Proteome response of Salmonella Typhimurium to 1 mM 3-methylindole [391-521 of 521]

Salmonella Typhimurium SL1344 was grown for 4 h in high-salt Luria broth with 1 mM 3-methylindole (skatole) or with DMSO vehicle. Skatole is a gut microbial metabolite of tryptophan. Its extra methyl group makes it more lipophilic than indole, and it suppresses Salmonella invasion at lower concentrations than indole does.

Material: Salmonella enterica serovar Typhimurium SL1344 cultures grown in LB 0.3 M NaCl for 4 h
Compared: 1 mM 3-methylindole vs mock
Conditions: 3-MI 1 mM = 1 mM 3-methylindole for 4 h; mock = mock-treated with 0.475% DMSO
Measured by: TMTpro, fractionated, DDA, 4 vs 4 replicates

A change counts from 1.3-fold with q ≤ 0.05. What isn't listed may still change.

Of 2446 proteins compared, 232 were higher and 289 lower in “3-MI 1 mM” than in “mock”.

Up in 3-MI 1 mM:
gene	name	fold_change	replicates_agreeing
mliC	lipoprotein	1.3-fold	4/4
hisH	Imidazole glycerol phosphate synthase subunit hisH	1.3-fold	4/4
grxB	glutaredoxin 2	1.3-fold	4/4
ybbN	thioredoxin-like protein	1.3-fold	4/4
nudE	hypothetical NUDIX hydrolase	1.3-fold	4/4
sseK1	Type III secretion system effector protein	1.3-fold	4/4
deoA	thymidine phosphorylase	1.3-fold	4/4
fkpB	probable FkbB-type 16 kD peptidyl-prolyl cis-trans isomerase	1.3-fold	3/3
ydhD	conserved hypothetical protein	1.3-fold	4/4
yeaD	conserved hypothetical protein	1.3-fold	4/4
sufS	hypothetical amintransferase	1.3-fold	4/4
entB	isochorismatase	1.3-fold	3/3
gntK	hypothetical gluconokinase	1.3-fold	4/4
trpA	Tryptophan synthase alpha chain	1.3-fold	4/4
apbA	2-dehydropantoate 2-reductase	1.3-fold	3/3
putA		1.3-fold	4/4
ybiV(1)	conserved hypothetical protein	1.3-fold	4/4
gltI	ABC transporter periplasmic binding protein (glutamate/aspartate?)	1.3-fold	4/4
sdhB	succinate dehydrogenase iron-sulfur protein	1.3-fold	4/4
potF	putrescine-binding periplasmic protein precursor	1.3-fold	3/3
cutF	copper homeostasis protein CutF precursor (lipoprotein nlpE)	1.3-fold	4/4
yjbQ	conserved hypothetical protein	1.3-fold	4/4
nuoG	NADH dehydrogenase I chain G	1.3-fold	4/4
trpB	tryptophan synthase beta chain	1.3-fold	4/4
fadE	possible acyl-CoA dehydrogenase	1.3-fold	4/4
otsA	Trehalose-6-phosphate synthase	1.3-fold	4/4
sufB	conserved hypothetical protein	1.3-fold	4/4
gltK	glutamate/aspartate transport system permease protein GltK	1.3-fold	4/4
ybjP	probable lipoprotein	1.3-fold	4/4
udhA	possible pyridine nucleotide-disulphide oxidoreductase	1.3-fold	4/4
FQ312003.1_prot_CBW16892.1_793	HlyD-family secretion protein	1.3-fold	4/4
hisD	histidinol dehydrogenase	1.3-fold	4/4
elaB	conserved hypothetical protein	1.3-fold	4/4
fumA	Fumarate hydratase class I, aerobic	1.3-fold	4/4
tesB	acyl-CoA thioesterase II	1.3-fold	4/4
FQ312003.1_prot_CBW17516.1_1420	hypothetical ABC transporter ATP/GTP-binding protein	1.3-fold	4/4
pdxH	pyridoxamine 5'-phosphate oxidase	1.3-fold	4/4

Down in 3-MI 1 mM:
id	protein	fold_change	replicates_agreeing
sgaB	hypothetical PTS system IIB protein	1.5-fold	2/2
proY	proline-specific permease ProY	1.5-fold	4/4
ycgR	conserved hypothetical protein	1.5-fold	3/3
frdA	fumarate reductase, flavoprotein subunit	1.5-fold	4/4
feoB	ferrous iron transport protein B	1.5-fold	4/4
FQ312003.1_prot_CBW16943.1_844	hypothetical membrane protein	1.5-fold	4/4
cbiT	precorrin-8W decarboxylase	1.5-fold	4/4
FQ312003.1_prot_CBW18066.1_1971	predicted bacteriophage protein	1.5-fold	3/3
ompC	outer membrane protein C	1.5-fold	4/4
nagE	pts system, N-acetylglucosamine-specific IIABC component	1.5-fold	4/4
yifK	probable amino acid permease	1.5-fold	4/4
tsr	methyl-accepting chemotaxis protein	1.5-fold	4/4
HE654724.1_prot_CCF76766.1_58	putative carbonic anhydrase	1.5-fold	4/4
basS	two-component sensor kinase	1.5-fold	4/4
agp	glucose-1-phosphatase precursor (G1Pase), secreted	1.5-fold	4/4
FQ312003.1_prot_CBW16422.1_322	conserved hypothetical protein	1.5-fold	4/4
hypD	hydrogenase isoenzymes formation protein HypD	1.5-fold	4/4
gltS	glutamate permease	1.5-fold	4/4
menA	menaquinone biosynthetic protein	1.5-fold	4/4
putP	sodium/proline symporter (proline permease)	1.5-fold	4/4
FQ312003.1_prot_CBW20095.1_4008	hypothetical protein	1.5-fold	4/4
yjhP	conserved hypothetical protein	1.5-fold	4/4
srfC	virulence protein	1.5-fold	4/4
garRb	2-hydroxy-3-oxopropionate reductase	1.5-fold	4/4
lysP	lysine-specific permease	1.4-fold	4/4
yjdB	hypothetical membrane protein	1.4-fold	4/4
fdnH	formate dehydrogenase, nitrate-inducible, iron-sulfur subunit (formate dehydrogenase-n beta subunit) (f	1.4-fold	4/4
tdcG	L-serine dehydratase	1.4-fold	4/4
melA	alpha-galactosidase	1.4-fold	4/4
rfbP	undecaprenyl-phosphate galactosephosphotransferase	1.4-fold	4/4
yieG	hypothetical membrane transport protein	1.4-fold	4/4
FQ312003.1_prot_CBW20227.1_4140	hypothetical membrane protein	1.4-fold	4/4
ftn	ferritin	1.4-fold	4/4
mglB	D-galactose-binding periplasmic protein precursor	1.4-fold	4/4
glpA	anaerobic glycerol-3-phosphate dehydrogenase subunit A	1.4-fold	4/4
fdoH	formate dehydrogenase-O beta subunit	1.4-fold	4/4
nanE	hypothetical N-acetylmannosamine-6-phosphate 2-epimerase 2 (ec 5.1.3.9) (mannac-6-p epimerase 2)	1.4-fold	4/4
sfbA	lipoprotein	1.4-fold	4/4
nhaA	Na(+)/H(+) antiporter 1	1.4-fold	4/4
nanK	possible kinase	1.4-fold	4/4
fdoG	hypothetical 1 formate dehydrogenase-O, major subunit	1.4-fold	4/4
slyA	Transcriptional regulator slyA.	1.4-fold	4/4
yigQ	hypothetical exported protein	1.4-fold	4/4
pckA	phosphoenolpyruvate carboxykinase	1.4-fold	4/4
ompW	hypothetical outer membrane protein	1.4-fold	4/4
mglA	galactoside transport atp-binding protein mgla	1.4-fold	4/4
pntA	pyridine nucleotide transhydrogenase subunit-alpha	1.4-fold	4/4
mig-14	hypothetical transcriptional regulator	1.4-fold	2/2
glnP	glutamine transport system permease protein GlnP	1.4-fold	4/4
flgE	flagellar hook protein FlgE	1.4-fold	3/3
yhjL	hypothetical polysaccharide biosynthesis protein subunit C	1.4-fold	4/4
yhiP	hypothetical PTR2 family transport protein	1.4-fold	4/4
flgL	flagellar hook-associated protein 3	1.4-fold	4/4
traD	conjugative transfer, DNA transport protein	1.4-fold	3/3
nhaB	regulator of intracellular pH	1.4-fold	4/4
pagP	antimicrobial peptide resistance and lipid A acylation protein	1.4-fold	2/2
frdD	fumarate reductase complex subunit D	1.4-fold	4/4
fliD	flagellar hook associated protein (FliD)	1.4-fold	4/4
engA	GTP-binding protein engA.	1.4-fold	4/4
glpQ	glycerophosphoryl diester phosphodiesterase periplasmic precursor	1.4-fold	4/4
recEb	exodeoxyribonuclease VIII	1.4-fold	4/4
FQ312003.1_prot_CBW18371.1_2277	conserved hypothetical protein	1.4-fold	3/3
yhjU	hypothetical membrane protein	1.4-fold	4/4
edd	6-phosphogluconate dehydratase	1.4-fold	4/4
pmrF	hypothetical lipopolysaccharide modification protein	1.4-fold	4/4
actP	Sodium:solute symporter family protein	1.4-fold	4/4
rpmD	50S ribosomal subunit protein L30	1.4-fold	4/4
dcuS	two-component sensor kinase	1.4-fold	4/4
ribB	3,4-dihydroxy-2-butanone 4-phosphate synthase	1.4-fold	4/4
rhlE	hypothetical ATP-dependent RNA helicase rhlE	1.4-fold	4/4
cbiD	Putative cobalt-precorrin-6A synthase	1.4-fold	3/3
frdB	fumarate reductase, iron-sulfur protein	1.4-fold	4/4
FQ312003.1_prot_CBW18695.1_2603	predicted bacteriophage protein	1.3-fold	4/4
FQ312003.1_prot_CBW20331.1_4244	conserved hypothetical protein	1.3-fold	4/4
fucI	L-fuculose isomerase	1.3-fold	4/4
glpB	Anaerobic glycerol-3-phosphate dehydrogenase subunit B	1.3-fold	4/4
yjgP	hypothetical inner membrane protein	1.3-fold	4/4
ygcY	probable glucarate dehydratase	1.3-fold	4/4
mtgA	monofunctional biosynthetic peptidoglycan transglycosylase	1.3-fold	4/4
nhaR	transcriptional activator protein NhaR	1.3-fold	4/4
modA	molybdate-binding periplasmic protein precursor	1.3-fold	4/4
oppB	oligopeptide transport system permease protein (OppB)	1.3-fold	4/4
mutH	DNA mismatch repair protein mutH	1.3-fold	4/4
FQ312003.1_prot_CBW18540.1_2447	hypothetical protein	1.3-fold	4/4
asrC	anaerobic sulfite reductase subunit C	1.3-fold	4/4
FQ312003.1_prot_CBW18851.1_2759	hypothetical DNA/RNA helicase	1.3-fold	4/4
pliC	hypothetical secreted protein	1.3-fold	4/4
yibP	conserved hypothetical protein	1.3-fold	4/4
FQ312003.1_prot_CBW19848.1_3759	hypothetical protein	1.3-fold	4/4
ydaO	conserved hypothetical protein	1.3-fold	4/4
hypE	hydrogenase isoenzymes formation protein HypE	1.3-fold	4/4
ansB	L-asparaginase	1.3-fold	4/4
narQ	nitrate/nitrite sensor protein NarQ	1.3-fold	4/4
glpF	glycerol uptake facilitator protein	1.3-fold	4/4